== Transmembrane ascorbate-dependent reductase CYB561 (CYB561) in Homo sapiens ==

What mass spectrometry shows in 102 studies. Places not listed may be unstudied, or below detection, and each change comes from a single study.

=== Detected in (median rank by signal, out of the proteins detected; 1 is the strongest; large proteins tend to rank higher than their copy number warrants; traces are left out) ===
• pheochromocytoma cells [#180 of 3600 (1 study)]
• paraganglioma [#620 of 3500 (1 study)]
• BE(2)-C cells [#1500 of 7400 (1 study)]
• SK-N-BE(2) cells [#1900 of 7600 (1 study)]
• prostate cancer organoids [#2200 of 7100 (1 study)]
• LNCaP cells [#2500 of 6400 (4 studies, 2100 to 3400)]
• pancreatic islets [#2600 of 6900 (1 study)]
• sperm [#2000 of 3500 (4 studies, 810 to 3000)]
• SH-SY5Y cells [#2900 of 7300 (10 studies, middle half 2500 to 4400)]
• MCF7 and T47D cells [#3000 of 7400 (1 study)]
• MCF-7 cells [#2900 of 6600 (15 studies, middle half 2500 to 4200)]
• SK-N-BE(2)-C cells [#2600 of 4700 (1 study)]
• nasal epithelium ALI culture [#2600 of 4300 (1 study)]
• bile duct [#2700 of 4600 (1 study)]
• T47D cells [#3200 of 6400 (2 studies, 3100 to 3400)]
• nasal epithelium ALI culture (Homo sapiens with Severe acute respiratory syndrome coronavirus 2) [#2700 of 4300 (1 study)]
• lung [#2900 of 4700 (1 study)]
• exocrine pancreas [#3600 of 6700 (1 study)]
• NCI-H660 cells [#4400 of 9500 (1 study)]
• jejunal enteroids [#3700 of 6700 (1 study)]
• GP2d cells [#3600 of 6200 (1 study)]
• SW1463 cells [#4300 of 8600 (1 study)]
• mammary xenograft tumor (Homo sapiens with Mus musculus) [#4200 of 8100 (1 study)]
• A431 cells [#4200 of 7900 (1 study)]
• valve interstitial cells [#4100 of 7600 (1 study)]
• skin organoid epidermis [#4100 of 7100 (1 study)]
• HCT116 cells [#4300 of 7400 (3 studies, 3700 to 5700)]
• K029A cells [#4100 of 6300 (1 study)]
• patient-derived tumoroids [#4200 of 6600 (1 study)]
• MDA-MB-468 cells [#4300 of 6700 (1 study)]
• gastric cancer cell lines [#4500 of 7500 (1 study)]
• EBC-1 cells [#4500 of 7100 (1 study)]
• BT-549 cells [#4500 of 7000 (1 study)]
• MDA-MB-231 cells [#5300 of 9300 (4 studies, 4000 to 6600)]
• ovarian tumor [#4900 of 7700 (2 studies, 4000 to 5700)]
• SNU-C5 cells (Homo sapiens with Escherichia coli) [#5400 of 9100 (1 study)]
• N/TERT-1 keratinocytes [#4700 of 6900 (1 study)]
• iPSC-derived dopaminergic neurons [#5300 of 8800 (1 study)]
• SNU-C5 cells [#5100 of 8000 (1 study)]
• PC-3 cells [#5100 of 7900 (2 studies, 4100 to 6100)]
• TT cells [#5100 of 8100 (1 study)]
• MFM223 and MDA-MB-231 cells [#4800 of 6900 (1 study)]
• K562 cells [#4800 of 7000 (2 studies, 4700 to 4900)]
• HUVEC [#5300 of 8500 (1 study)]
• pancreatic neuroendocrine neoplasm [#4900 of 7000 (1 study)]
• MEL202 R625G-DEG cells [#5200 of 7900 (1 study)]
• SW480 cells [#5600 of 8500 (1 study)]
• prostate cancer cells [#5500 of 8400 (2 studies, 4900 to 6200)]
• KYSE-270 cells [#5600 of 8300 (1 study)]
• blood outgrowth endothelial cells [#5700 of 8300 (1 study)]
• MAST109 cells [#6100 of 8700 (1 study)]

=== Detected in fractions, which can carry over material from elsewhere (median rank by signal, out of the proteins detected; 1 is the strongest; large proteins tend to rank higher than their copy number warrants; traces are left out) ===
• NB-EBC1 cells, plasma membrane [#89 of 5000 (1 study)]
• SK-N-BE(2)-C cells, plasma membrane [#130 of 4900 (1 study)]
• Kelly cells, plasma membrane [#180 of 3400 (1 study)]
• neuroblastoma xenograft, plasma membrane [#250 of 4300 (1 study)]
• SK-N-AS cells, plasma membrane [#340 of 4400 (1 study)]
• SH-SY5Y cells, plasma membrane [#360 of 4600 (1 study)]
• NBL-S cells, plasma membrane [#440 of 4800 (1 study)]
• P493-6 cells, membranes [#810 of 2700 (1 study)]

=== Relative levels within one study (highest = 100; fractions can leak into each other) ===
• autonomic ganglia cancer cell lines 100, pancreas cancer cell lines 87, breast cancer cell lines 80, stomach cancer cell lines 67, down to haematopoietic and lymphoid cancer cell lines 10
• MCF7 cells 100, HCC70 cells 61, LCC2 cells 59, HCC1954 cells 51, down to HCC1187 cells 35
• MCF7 cells 100, HCC1419 cells 80, HCC38 cells 48, T47D cells 47, down to SUM149PT cells 29
• HCC2157 cells 100, SUM185PE cells 84, MDA-MB-453 cells 67, BT-549 cells 59, down to MDA-MB-231 cells 54
• CCRF-SB cells 100, COG-LL-356h cells 70, Kasumi-10 cells 38, NALM-16 cells 38, down to HPB-ALL cells 9
• SK-N-AS cells 100, CAL-33 cells 70
• MCF7 cells 100, A431 cells 14, NCI-H1975 cells 5, K562 cells 3

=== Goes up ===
• extracellular vesicles isolated from human amniotic fluid | term vs second trimester gestation | 3.4x (n=6)
• cultured human cells | FBL knockdown vs scrambled control, 96 h | 1.5x (n=3)
• human Hap1 cells | chloroquine vs untreated | 1.8x (n=2)
• human HCT116 cells with auxin-inducible degron-tagged UPF1 | auxin-induced UPF1 depletion (12 h) vs DMSO | 1.9x (n=3)
• human HCT116 cells with auxin-inducible degron-tagged UPF1 | auxin-induced UPF1 depletion (15 h) vs DMSO | 2x (n=5)
• human HCT116 cells with auxin-inducible degron-tagged UPF1 | auxin-induced UPF1 depletion (18 h) vs DMSO | 2.4x (n=5)
• human HCT116 cells with auxin-inducible degron-tagged UPF1 | auxin-induced UPF1 depletion (24 h) vs DMSO | 3.3x (n=4)
• human hiPSC-derived Ngn2-induced neurons vs human hiPSCs | Ngn2-induced neurons (18 days) vs hiPSCs | quantified only in iN neurons (n=2)
• human K029A melanoma cells | chronic BRAF-inhibitor resistant vs parental, both DMSO-treated | 12x (n=3)
• lysosomes isolated by Lyso-IP from human K562 CRISPRi cells (total lysosomal extract) | MYLIP knockdown vs non-targeting control | 1.4x (n=3)
• lysosomes isolated by Lyso-IP from human K562 CRISPRi cells (total lysosomal extract) | ATP6V1E1 knockdown vs non-targeting control | 2x (n=3)
• human LNCaP prostate cancer cells vs human RWPE-1 benign prostate epithelial cells | LNCaP prostate cancer cells vs benign RWPE-1 cells, both in MEM | 5.3x (n=3)
• human LNCaP cells grown in charcoal-stripped serum medium | 10 nM R1881 vs ethanol vehicle | 1.7x (n=3)
• human MDA-MB-231 breast cancer cells | PLXNB2 siRNA knockdown vs control siRNA, both as clusters | 1.7x (n=3)
• human PC3 prostate cancer cells vs human RWPE-1 benign prostate epithelial cells | PC3 prostate cancer cells vs benign RWPE-1 cells, both in MEM | 1.8x (n=3)
• human SH-SY5Y neuroblastoma cells | retinoic acid (7 days) vs vehicle | quantified only in RA 7 d (n=3)
• human SH-SY5Y neuroblastoma cells | retinoic acid in 10% FBS for 6 days vs undifferentiated | 1.6x (n=3)
• human VCaP prostate cancer cells after 2 days in hormone-deprived medium | 1 nM R1881 for 28 h vs DMSO | 1.6x (n=3)

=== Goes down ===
• cultured human cells | covalent PIN1 inhibitor CL41 vs DMSO | 1.4x (n=2)
• cultured human cells (FamB set) | Torin plus CK2 inhibitor vs Torin alone | 1.5x (n=4)
• human HCT-116 colon cancer cells | CB039 (24 h) vs DMSO | 1.6x (n=4)
• human HCT116 cells | indisulam (24 h) vs DMSO | 1.9x (n=6)
• human HT29 colorectal cancer cells | PHD2 and GSTP1 double knockout vs control | quantified only in Control (n=3)
• H9 human embryonic stem cells differentiating into induced neurons by NGN2 induction | day 1 vs day 0 of neuronal differentiation | 1.9x (n=2)
• H9 human embryonic stem cells differentiating into induced neurons by NGN2 induction | day 2 vs day 0 of neuronal differentiation | 4.5x (n=2)
• H9 human embryonic stem cells differentiating into induced neurons by NGN2 induction | day 4 vs day 0 of neuronal differentiation | 10x (n=2)
• H9 human embryonic stem cells differentiating into induced neurons by NGN2 induction | day 6 vs day 0 of neuronal differentiation | 7.2x (n=2); this study has 3 more such comparisons
• fresh-frozen tumour tissue from patients with liver or bile duct cancers | hepatocellular carcinoma vs intrahepatic cholangiocarcinoma on normal liver | 4.8x (n=6)
• early-stage non-small cell lung cancer tumours | squamous cell carcinoma vs adenocarcinoma | 1.6x (n=32)
• early-stage non-small cell lung cancer tumours | large cell neuroendocrine carcinoma vs adenocarcinoma | 1.5x (n=10)
• formalin-fixed paraffin-embedded pancreas tissue from people | pancreatic ductal adenocarcinoma vs normal | quantified only in normal (n=9)
• human PaTu-8902 pancreatic cancer cells | 5 uM brequinar (7 days) vs DMSO | 1.4x (n=3)
• human PC3 cells | compound T (48 h) vs DMSO | 1.5x (n=3)
• laser-microdissected cells from formalin-fixed prostate tissue of a patient with signet ring cell carcinoma | signet ring carcinoma cells vs non-cancerous epithelial cells | 4.2x (n=3)
• in vitro differentiated human SGBS adipocytes | 10 µM TBBPS vs DMSO (8 days) | 1.6x (n=4)
• in vitro differentiated human SGBS adipocytes | 10 µM TCBPS vs DMSO (8 days) | 2.2x (n=4)
• human SH-SY5Y neuroblastoma cells | differentiated vs undifferentiated, wild type | 3.8x (n=3)

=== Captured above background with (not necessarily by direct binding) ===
• anti-GFP pull-downs from human MCF-7 cells overexpressing GFP-tagged proteins vs anti-GFP pull-downs from human MCF-7 cells overexpressing GFP | GFP-TSPN6 pull-down vs GFP alone | quantified only in GFP-TSPN6 (n=4)

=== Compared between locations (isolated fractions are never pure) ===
• Homo sapiens CD4+ T cells | membrane/organelle fraction vs cytosol, resting cells | 2.2x higher (n=3)
• Homo sapiens | islets vs exocrine tissue, non-pregnant | 1.6x higher (n=6)

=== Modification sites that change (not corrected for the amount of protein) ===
• S236 phosphorylation (P49447): human HaCaT cells | 10% serum (10 min) vs untreated | 1.6x higher (n=4)
• S247 phosphorylation (P49447): human OVCAR5 ovarian cancer cells | cisplatin for 24 h vs untreated, V5-CT45 cells | 2.6x higher (n=4)
• S250 phosphorylation (P49447): human OVCAR5 ovarian cancer cells | cisplatin for 24 h vs untreated, V5-CT45 cells | 2.3x higher (n=4)
• S250 phosphorylation (P49447): human PANC-1 pancreatic carcinoma cells | vvDD-IL2 vaccinia virus infection vs mock | 1.4x higher (n=4)